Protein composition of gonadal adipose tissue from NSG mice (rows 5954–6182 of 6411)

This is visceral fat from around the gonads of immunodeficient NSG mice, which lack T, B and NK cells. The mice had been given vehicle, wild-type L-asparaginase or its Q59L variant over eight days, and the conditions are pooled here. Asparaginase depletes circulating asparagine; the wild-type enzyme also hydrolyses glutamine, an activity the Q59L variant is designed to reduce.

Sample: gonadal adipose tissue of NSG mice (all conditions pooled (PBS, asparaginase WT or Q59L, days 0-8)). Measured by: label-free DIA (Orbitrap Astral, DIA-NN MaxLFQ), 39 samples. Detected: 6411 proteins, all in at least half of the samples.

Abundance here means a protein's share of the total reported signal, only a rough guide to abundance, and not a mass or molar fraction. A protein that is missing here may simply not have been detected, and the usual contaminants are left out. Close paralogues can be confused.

| rank | gene | protein id | protein | abundance (ppm) |
| --- | --- | --- | --- | --- |
| 5954 | Fbxw5 | Q9QXW2 | F-box/WD repeat-containing protein 5 | 5.5 |
| 5955 | Smad5 | P97454 | Mothers against decapentaplegic homolog 5 | 5.5 |
| 5956 | Atg4b | Q8BGE6 | Cysteine protease ATG4B | 5.5 |
| 5957 | Tmod2 | Q9JKK7 | Tropomodulin-2 | 5.5 |
| 5958 | Tmem161a | Q8VCA6 | Transmembrane protein 161A | 5.5 |
| 5959 | Cd63 | P41731 | CD63 antigen | 5.5 |
| 5960 | Cul7 | Q8VE73 | Cullin-7 | 5.5 |
| 5961 | Uhrf2 | Q7TMI3 | E3 ubiquitin-protein ligase UHRF2 | 5.5 |
| 5962 | Clptm1l | Q8BXA5 | Lipid scramblase CLPTM1L | 5.5 |
| 5963 | R3hcc1l | Q8BJM3 | Coiled-coil domain-containing protein R3HCC1L | 5.5 |
| 5964 | Nt5c3b | Q3UFY7 | 7-methylguanosine phosphate-specific 5'-nucleotidase | 5.5 |
| 5965 | Slc25a29 | Q8BL03 | Mitochondrial basic amino acids transporter | 5.5 |
| 5966 | Gngt2 | Q61017 | Guanine nucleotide-binding protein G(I)/G(S)/G(O) subunit gamma-T2 | 5.5 |
| 5967 | Tmem201 | A2A8U2 | Transmembrane protein 201 | 5.5 |
| 5968 | Taf7 | Q9R1C0 | Transcription initiation factor TFIID subunit 7 | 5.4 |
| 5969 | Srpk1 | O70551 | SRSF protein kinase 1 | 5.4 |
| 5970 | Phf6 | Q9D4J7 | PHD finger protein 6 | 5.4 |
| 5971 | Rgs12 | Q8CGE9 | Regulator of G-protein signaling 12 | 5.4 |
| 5972 | Itga8 | A2ARA8 | Integrin alpha-8 | 5.4 |
| 5973 | Naa30 | Q8CES0 | N-alpha-acetyltransferase 30 | 5.4 |
| 5974 | Abca3 | Q8R420 | Phospholipid-transporting ATPase ABCA3 | 5.4 |
| 5975 | Fam171a1 | A2ATK9 | Family with sequence similarity 171, member A1 | 5.4 |
| 5976 | Sh3bp2 | Q06649 | SH3 domain-binding protein 2 | 5.4 |
| 5977 | Itga9 | B8JK39 | Integrin alpha-9 | 5.4 |
| 5978 | Ccser2 | Q3UHI0 | Serine-rich coiled-coil domain-containing protein 2 | 5.4 |
| 5979 | Dph2 | Q9CR25 | 2-(3-amino-3-carboxypropyl)histidine synthase subunit 2 | 5.4 |
| 5980 | Tuba8 | Q9JJZ2 | Tubulin alpha-8 chain | 5.4 |
| 5981 | Znhit2 | Q9QY66 | Zinc finger HIT domain-containing protein 2 | 5.4 |
| 5982 | Gdpgp1 | Q3TLS3 | GDP-D-glucose phosphorylase 1 | 5.4 |
| 5983 | Ncoa2 | Q61026 | Nuclear receptor coactivator 2 | 5.4 |
| 5984 | Ptges3l | Q9D9A7 | Putative protein PTGES3L | 5.4 |
| 5985 | Ep300 | B2RWS6 | Histone acetyltransferase p300 | 5.3 |
| 5986 | Map3k6 | Q9WTR2 | Mitogen-activated protein kinase kinase kinase 6 | 5.3 |
| 5987 | Rab27a | Q9ERI2 | Ras-related protein Rab-27A | 5.3 |
| 5988 | Slc38a7 | Q8BWH0 | Sodium-coupled neutral amino acid transporter 7 | 5.3 |
| 5989 | Becn1 | O88597 | Beclin-1 | 5.3 |
| 5990 | Ifi203 | O35368 | Interferon-activable protein 203 | 5.3 |
| 5991 | Pkia | P63248 | cAMP-dependent protein kinase inhibitor alpha | 5.3 |
| 5992 | Micall2 | Q3TN34 | MICAL-like protein 2 | 5.3 |
| 5993 | Smg9 | Q9DB90 | Nonsense-mediated mRNA decay factor SMG9 | 5.3 |
| 5994 | Lsr | Q99KG5 | Lipolysis-stimulated lipoprotein receptor | 5.3 |
| 5995 | Limk2 | O54785 | LIM domain kinase 2 | 5.3 |
| 5996 | Dnajc4 | Q9D844 | DnaJ homolog subfamily C member 4 | 5.3 |
| 5997 | Fkbpl | O35450 | FK506-binding protein-like | 5.3 |
| 5998 | Rpl7l1 | Q9D8M4 | Large ribosomal subunit protein uL30-like 1 | 5.2 |
| 5999 | Fam76b | Q80XP8 | Protein FAM76B | 5.2 |
| 6000 | Inpp4a | Q9EPW0 | Inositol polyphosphate-4-phosphatase type I A | 5.2 |
| 6001 | Slc6a2 | O55192 | Sodium-dependent noradrenaline transporter | 5.2 |
| 6002 | Vipas39 | Q8BGQ1 | Spermatogenesis-defective protein 39 homolog | 5.2 |
| 6003 | Tgfb1 | P04202 | Transforming growth factor beta-1 proprotein | 5.2 |
| 6004 | Dnase1l1 | Q9D7J6 | Deoxyribonuclease-1-like 1 | 5.2 |
| 6005 | Chd8 | Q09XV5 | Chromodomain-helicase-DNA-binding protein 8 | 5.2 |
| 6006 | Ints6 | Q6PCM2 | Integrator complex subunit 6 | 5.2 |
| 6007 | Gpr180 | Q8BPS4 | Integral membrane protein GPR180 | 5.2 |
| 6008 | Fbxl8 | Q8CIG9 | F-box/LRR-repeat protein 8 | 5.2 |
| 6009 | Taf15 | Q8BQ46 | TAF15 RNA polymerase II, TATA box binding protein (TBP)-associated factor | 5.2 |
| 6010 | Wdr75 | Q3U821 | WD repeat-containing protein 75 | 5.2 |
| 6011 | Angel2 | Q8K1C0 | Protein angel homolog 2 | 5.2 |
| 6012 | Prorp | Q8JZY4 | Mitochondrial ribonuclease P catalytic subunit | 5.2 |
| 6013 | Smarcad1 | Q04692 | SWI/SNF-related matrix-associated actin-dependent regulator of chromatin subfamily A containing DEAD/H box 1 | 5.1 |
| 6014 | Tcp11l2 | Q8K1H7 | T-complex protein 11-like protein 2 | 5.1 |
| 6015 | Trip4 | Q9QXN3 | Activating signal cointegrator 1 | 5.1 |
| 6016 | Stambpl1 | Q76N33 | AMSH-like protease | 5.1 |
| 6017 | Patl1 | Q3TC46 | Protein PAT1 homolog 1 | 5.1 |
| 6018 | Vcpkmt | Q8C436 | Protein N-lysine methyltransferase METTL21D | 5.1 |
| 6019 | Asdurf | A0A494BB10 | Asnsd1 upstream reading frame | 5.1 |
| 6020 | Dstyk | Q6XUX1 | Dual serine/threonine and tyrosine protein kinase | 5.1 |
| 6021 | Uxs1 | Q91XL3 | UDP-glucuronic acid decarboxylase 1 | 5.1 |
| 6022 | Trpv4 | Q9EPK8 | Transient receptor potential cation channel subfamily V member 4 | 5.1 |
| 6023 | Atp11a | P98197 | Phospholipid-transporting ATPase IH | 5.1 |
| 6024 | Pex10 | B1AUE5 | Peroxisome biogenesis factor 10 | 5 |
| 6025 | Cep131 | Q62036 | Centrosomal protein of 131 kDa | 5 |
| 6026 | Ift46 | Q9DB07 | Intraflagellar transport protein 46 homolog | 5 |
| 6027 | Mapkap1 | Q8BKH7 | Target of rapamycin complex 2 subunit MAPKAP1 | 5 |
| 6028 | Dgkd | E9PUQ8 | Diacylglycerol kinase delta | 5 |
| 6029 | N4bp1 | Q6A037 | NEDD4-binding protein 1 | 5 |
| 6030 | Dhrs13 | Q5SS80 | Dehydrogenase/reductase SDR family member 13 | 5 |
| 6031 | Thap11 | Q9JJD0 | THAP domain-containing protein 11 | 5 |
| 6032 | Itga2 | Q62469 | Integrin alpha-2 | 5 |
| 6033 | Shroom4 | Q1W617 | Protein Shroom4 | 4.9 |
| 6034 | Kdm2a | P59997 | Lysine-specific demethylase 2A | 4.9 |
| 6035 | Rhpn2 | Q8BWR8 | Rhophilin-2 | 4.9 |
| 6036 | Ankrd29 | D3YVV3 | Ankyrin repeat domain 29 | 4.9 |
| 6037 | Rfc4 | Q99J62 | Replication factor C subunit 4 | 4.9 |
| 6038 | Snx33 | Q4VAA7 | Sorting nexin-33 | 4.9 |
| 6039 | Habp4 | Q9JKS5 | Intracellular hyaluronan-binding protein 4 | 4.9 |
| 6040 | Yrdc | Q3U5F4 | Threonylcarbamoyl-AMP synthase | 4.9 |
| 6041 | Riok2 | Q9CQS5 | Serine/threonine-protein kinase RIO2 | 4.9 |
| 6042 | Ccnd3 | P30282 | G1/S-specific cyclin-D3 | 4.9 |
| 6043 | Stk11 | Q9WTK7 | Serine/threonine-protein kinase STK11 | 4.9 |
| 6044 | Traf6 | P70196 | TNF receptor-associated factor 6 | 4.9 |
| 6045 | Cpeb2 | Q812E0 | Cytoplasmic polyadenylation element-binding protein 2 | 4.8 |
| 6046 | Yeats4 | Q9CR11 | YEATS domain-containing protein 4 | 4.8 |
| 6047 | Nsmaf | O35242 | Protein FAN | 4.8 |
| 6048 | Men1 | O88559 | Menin | 4.8 |
| 6049 | Gm12250 | Q0GUM3 | Interferon-gamma-inducible GTPase 10 | 4.8 |
| 6050 | Ahdc1 | Q6PAL7 | Transcription factor Gibbin | 4.8 |
| 6051 | Lrrc20 | Q8CI70 | Leucine-rich repeat-containing protein 20 | 4.8 |
| 6052 | Dpcd | Q8BPA8 | Protein DPCD | 4.8 |
| 6053 | Fchsd2 | Q3USJ8 | F-BAR and double SH3 domains protein 2 | 4.8 |
| 6054 | Q91WD4 | Q91WD4 | UPF0415 protein C7orf25 homolog | 4.8 |
| 6055 | Gmip | Q6PGG2 | GEM-interacting protein | 4.8 |
| 6056 | Faim | Q9WUD8 | Fas apoptotic inhibitory molecule 1 | 4.8 |
| 6057 | Abraxas1 | Q8BPZ8 | BRCA1-A complex subunit Abraxas 1 | 4.8 |
| 6058 | Nol6 | Q8R5K4 | Nucleolar protein 6 | 4.8 |
| 6059 | Pja1 | O55176 | E3 ubiquitin-protein ligase Praja-1 | 4.8 |
| 6060 | Cuedc2 | Q9CXX9 | CUE domain-containing protein 2 | 4.8 |
| 6061 | Cep135 | Q6P5D4 | Centrosomal protein of 135 kDa | 4.7 |
| 6062 | Tmbim6 | Q9D2C7 | Bax inhibitor 1 | 4.7 |
| 6063 | Xxylt1 | Q3U4G3 | Xyloside xylosyltransferase 1 | 4.7 |
| 6064 | Prex1 | Q69ZK0 | Phosphatidylinositol 3,4,5-trisphosphate-dependent Rac exchanger 1 protein | 4.7 |
| 6065 | Tomm20 | Q9DCC8 | Mitochondrial import receptor subunit TOM20 homolog | 4.7 |
| 6066 | Ptpn21 | Q62136 | Tyrosine-protein phosphatase non-receptor type 21 | 4.7 |
| 6067 | Rictor | Q6QI06 | Rapamycin-insensitive companion of mTOR | 4.7 |
| 6068 | Rgl1 | Q60695 | Ral guanine nucleotide dissociation stimulator-like 1 | 4.7 |
| 6069 | Dazap1 | Q9JII5 | DAZ-associated protein 1 | 4.7 |
| 6070 | Med20 | Q9R0X0 | Mediator of RNA polymerase II transcription subunit 20 | 4.7 |
| 6071 | F9 | P16294 | Coagulation factor IX | 4.7 |
| 6072 | Ifrd2 | Q9D8U0 | Interferon-related developmental regulator 2 | 4.7 |
| 6073 | Them6 | Q80ZW2 | Protein THEM6 | 4.7 |
| 6074 | Ctdspl2 | Q8BG15 | CTD small phosphatase-like protein 2 | 4.7 |
| 6075 | Pwwp3a | Q6DID5 | PWWP domain-containing DNA repair factor 3A | 4.6 |
| 6076 | Rps5 | P97461 | Small ribosomal subunit protein uS7 | 4.6 |
| 6077 | Ciz1 | Q8VEH2 | CDKN1A interacting zinc finger protein 1 | 4.6 |
| 6078 | Mrm3 | Q5ND52 | rRNA methyltransferase 3, mitochondrial | 4.6 |
| 6079 | Cdk16 | Q04735 | Cyclin-dependent kinase 16 | 4.6 |
| 6080 | Nosip | Q9D6T0 | Nitric oxide synthase-interacting protein | 4.6 |
| 6081 | Hmcn1 | D3YXG0 | Hemicentin-1 | 4.6 |
| 6082 | Arhgef28 | P97433 | Rho guanine nucleotide exchange factor 28 | 4.6 |
| 6083 | Mast2 | Q60592 | Microtubule-associated serine/threonine-protein kinase 2 | 4.6 |
| 6084 | Spats2 | Q8K1N4 | Spermatogenesis-associated serine-rich protein 2 | 4.6 |
| 6085 | Gemin6 | Q9CX53 | Gem-associated protein 6 | 4.6 |
| 6086 | Fgfr3 | Q61851 | Fibroblast growth factor receptor 3 | 4.6 |
| 6087 | Ikbip | Q9DBZ1 | Inhibitor of nuclear factor kappa-B kinase-interacting protein | 4.6 |
| 6088 | Arhgap6 | O54834 | Rho GTPase-activating protein 6 | 4.6 |
| 6089 | Taf11 | Q99JX1 | Transcription initiation factor TFIID subunit 11 | 4.6 |
| 6090 | Kpna1 | Q60960 | Importin subunit alpha-5 | 4.6 |
| 6091 | Apaf1 | O88879 | Apoptotic protease-activating factor 1 | 4.6 |
| 6092 | Ube2l6 | Q9QZU9 | Ubiquitin/ISG15-conjugating enzyme E2 L6 | 4.6 |
| 6093 | Bok | O35425 | Bcl-2-related ovarian killer protein | 4.6 |
| 6094 | Gpr89 | Q8BS95 | Golgi pH regulator | 4.6 |
| 6095 | Man1c1 | Q6NXK9 | alpha-1,2-Mannosidase | 4.6 |
| 6096 | Kri1 | Q8VDQ9 | Protein KRI1 homolog | 4.6 |
| 6097 | Tarbp2 | P97473 | RISC-loading complex subunit TARBP2 | 4.5 |
| 6098 | Dipk2a | Q3USZ8 | Divergent protein kinase domain 2A | 4.5 |
| 6099 | Nop14 | Q8R3N1 | Nucleolar protein 14 | 4.5 |
| 6100 | Arnt | P53762 | Aryl hydrocarbon receptor nuclear translocator | 4.5 |
| 6101 | Tspyl1 | O88852 | Testis-specific Y-encoded-like protein 1 | 4.5 |
| 6102 | Tpst2 | O88856 | Protein-tyrosine sulfotransferase 2 | 4.5 |
| 6103 | Ppp4r3b | Q922R5 | Serine/threonine-protein phosphatase 4 regulatory subunit 3B | 4.5 |
| 6104 | Ehmt2 | Q9Z148 | Histone-lysine N-methyltransferase EHMT2 | 4.5 |
| 6105 | Trappc6a | Q78XR0 | Trafficking protein particle complex subunit 6A | 4.5 |
| 6106 | Ppan | Q91YU8 | Suppressor of SWI4 1 homolog | 4.5 |
| 6107 | Eif1ad | Q3THJ3 | Probable RNA-binding protein EIF1AD | 4.5 |
| 6108 | Mmrn1 | B2RPV6 | Multimerin-1 | 4.5 |
| 6109 | Serinc1 | Q9QZI8 | Serine incorporator 1 | 4.5 |
| 6110 | Nars2 | Q8BGV0 | Asparaginyl-tRNA synthetase | 4.5 |
| 6111 | Fhip1b | Q3U2I3 | FHF complex subunit HOOK-interacting protein 1B | 4.4 |
| 6112 | Fkbp8 | O35465 | Peptidyl-prolyl cis-trans isomerase FKBP8 | 4.4 |
| 6113 | Ncoa3 | O09000 | Nuclear receptor coactivator 3 | 4.4 |
| 6114 | Pan2 | Q8BGF7 | PAN2-PAN3 deadenylation complex catalytic subunit Pan2 | 4.4 |
| 6115 | Map2 | P20357 | Microtubule-associated protein 2 | 4.4 |
| 6116 | Olfm1 | O88998 | Noelin | 4.4 |
| 6117 | Mlxipl | Q99MZ3 | Carbohydrate-responsive element-binding protein | 4.4 |
| 6118 | Kti12 | Q9D1R2 | Protein KTI12 homolog | 4.4 |
| 6119 | Pgpep1 | Q9ESW8 | Pyroglutamyl-peptidase 1 | 4.4 |
| 6120 | Fyttd1 | Q91Z49 | UAP56-interacting factor | 4.4 |
| 6121 | Mdc1 | Q5PSV9 | Mediator of DNA damage checkpoint protein 1 | 4.4 |
| 6122 | Mphosph6 | Q9D1Q1 | M-phase phosphoprotein 6 | 4.4 |
| 6123 | Ints12 | Q9D168 | Integrator complex subunit 12 | 4.3 |
| 6124 | Scai | Q8C8N2 | Protein SCAI | 4.3 |
| 6125 | Fbxw17 | Q8CFE8 | F-box and WD-40 domain protein 17 | 4.3 |
| 6126 | Ptdss1 | Q99LH2 | Phosphatidylserine synthase 1 | 4.3 |
| 6127 | Steep1 | Q8VDP2 | STING ER exit protein | 4.3 |
| 6128 | Amy2a5 | P00688 | Pancreatic alpha-amylase 2a5 | 4.3 |
| 6129 | Bptf | A2A654 | Bromodomain PHD finger transcription factor | 4.3 |
| 6130 | Camkk2 | Q8C078 | Calcium/calmodulin-dependent protein kinase kinase 2 | 4.3 |
| 6131 | Slc25a36 | Q922G0 | Solute carrier family 25 member 36 | 4.3 |
| 6132 | Bmpr2 | O35607 | Bone morphogenetic protein receptor type-2 | 4.3 |
| 6133 | Q922M7 | Q922M7 | Ashwin | 4.2 |
| 6134 | Lpxn | Q99N69 | Leupaxin | 4.2 |
| 6135 | Ror2 | Q9Z138 | Tyrosine-protein kinase transmembrane receptor ROR2 | 4.2 |
| 6136 | Polr3a | B2RXC6 | DNA-directed RNA polymerase subunit | 4.2 |
| 6137 | Clec11a | O88200 | C-type lectin domain family 11 member A | 4.2 |
| 6138 | Pola1 | P33609 | DNA polymerase alpha catalytic subunit | 4.2 |
| 6139 | Usp31 | E9Q6Y8 | ubiquitinyl hydrolase 1 | 4.2 |
| 6140 | Hs6st1 | Q9QYK5 | Heparan-sulfate 6-O-sulfotransferase 1 | 4.2 |
| 6141 | Maged2 | Q9ER67 | Melanoma-associated antigen D1 | 4.2 |
| 6142 | Pak1 | O88643 | Serine/threonine-protein kinase PAK 1 | 4.2 |
| 6143 | Rfesd | Q8K2P6 | Rieske domain-containing protein | 4.2 |
| 6144 | Eif4e3 | Q9DBB5 | Eukaryotic translation initiation factor 4E type 3 | 4.2 |
| 6145 | Tyk2 | Q9R117 | Non-receptor tyrosine-protein kinase TYK2 | 4.2 |
| 6146 | Ndc1 | Q8VCB1 | Nucleoporin NDC1 | 4.2 |
| 6147 | Cbfb | Q08024 | Core-binding factor subunit beta | 4.2 |
| 6148 | Pcdhb14 | Q6PB90 | Protocadherin beta-14 | 4.2 |
| 6149 | Dnaaf9 | Q7TT23 | Dynein axonemal assembly factor 9 | 4.1 |
| 6150 | Pdzd11 | Q9CZG9 | PDZ domain-containing protein 11 | 4.1 |
| 6151 | Ttpa | Q8BWP5 | Alpha-tocopherol transfer protein | 4.1 |
| 6152 | Smarcd1 | Q61466 | SWI/SNF-related matrix-associated actin-dependent regulator of chromatin subfamily D member 1 | 4.1 |
| 6153 | Nos1ap | Q9D3A8 | Carboxyl-terminal PDZ ligand of neuronal nitric oxide synthase protein | 4.1 |
| 6154 | Map3k11 | Q80XI6 | Mitogen-activated protein kinase kinase kinase 11 | 4.1 |
| 6155 | Rcan1 | Q9JHG6 | Calcipressin-1 | 4.1 |
| 6156 | Zfp512b | Q6PHP4 |  | 4.1 |
| 6157 | Fbxo42 | Q6PDJ6 | F-box only protein 42 | 4.1 |
| 6158 | Smarcd3 | Q6P9Z1 | SWI/SNF-related matrix-associated actin-dependent regulator of chromatin subfamily D member 3 | 4.1 |
| 6159 | Rtp4 | Q9ER80 | Receptor-transporting protein 4 | 4.1 |
| 6160 | Nfrkb | Q6PIJ4 | Nuclear factor related to kappa-B-binding protein | 4.1 |
| 6161 | Als2 | Q920R0 | Alsin | 4.1 |
| 6162 | Akap8l | Q9R0L7 | A-kinase anchor protein 8-like | 4.1 |
| 6163 | Slc26a2 | Q62273 | Sulfate transporter | 4.1 |
| 6164 | Ankrd28 | Q505D1 | Serine/threonine-protein phosphatase 6 regulatory ankyrin repeat subunit A | 4.1 |
| 6165 | Wdr89 | Q9D0R9 | WD repeat-containing protein 89 | 4 |
| 6166 | Slc35a3 | Q8R1T4 | UDP-N-acetylglucosamine transporter | 4 |
| 6167 | Borcs6 | Q9D6W8 | BLOC-1-related complex subunit 6 | 4 |
| 6168 | Eef2kmt | Q3UZW7 | Protein-lysine N-methyltransferase EEF2KMT | 4 |
| 6169 | Glt28d2 | Q8BML3 | UDP-N-acetylglucosamine transferase subunit ALG13 | 4 |
| 6170 | Gba2 | Q69ZF3 | Non-lysosomal glucosylceramidase | 4 |
| 6171 | Cnot8 | Q9D8X5 | CCR4-NOT transcription complex subunit 8 | 4 |
| 6172 | Cactin | Q9CS00 | Splicing factor Cactin | 4 |
| 6173 | Nr2c2 | P49117 | Nuclear receptor subfamily 2 group C member 2 | 4 |
| 6174 | Spry4 | Q9WTP2 | Protein sprouty homolog 4 | 4 |
| 6175 | Ubr7 | Q8BU04 | Putative E3 ubiquitin-protein ligase UBR7 | 4 |
| 6176 | Ddx24 | Q9ESV0 | ATP-dependent RNA helicase DDX24 | 4 |
| 6177 | Zbtb7a | O88939 | Zinc finger and BTB domain-containing protein 7A | 4 |
| 6178 | Prdm2 | A2A7B5 | PR domain zinc finger protein 2 | 4 |
| 6179 | Sfswap | Q3USH5 | Splicing factor, suppressor of white-apricot homolog | 4 |
| 6180 | Ift172 | Q6VH22 | Intraflagellar transport protein 172 homolog | 4 |
| 6181 | Nme4 | Q9WV84 | Nucleoside diphosphate kinase, mitochondrial | 4 |
| 6182 | Pycard | Q9EPB4 | Apoptosis-associated speck-like protein containing a CARD | 4 |